**Bacillus subtilis Putative acyl--CoA ligase YdaB (ydaB) [P96575]**

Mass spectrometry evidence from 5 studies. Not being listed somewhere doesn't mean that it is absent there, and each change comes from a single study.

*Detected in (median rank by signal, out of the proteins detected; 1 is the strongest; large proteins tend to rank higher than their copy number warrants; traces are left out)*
  spores [#500 of 1500 (2 studies, 380 to 620)]
  spores and germinating cells [#740 of 1500 (1 study)]

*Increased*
  Bacillus subtilis cultures grown in LB medium at 37 °C; 15 min at 54 °C vs before heat shock, wild type: 3.2× (n=3)
  Bacillus subtilis cultures grown in LB medium at 37 °C; 30 min at 54 °C vs before heat shock, wild type: 2.6× (n=3)
  pellicle biofilm of Bacillus subtilis NCIB 3610; 20 h vs 8 h of biofilm growth: 1.6× (n=3)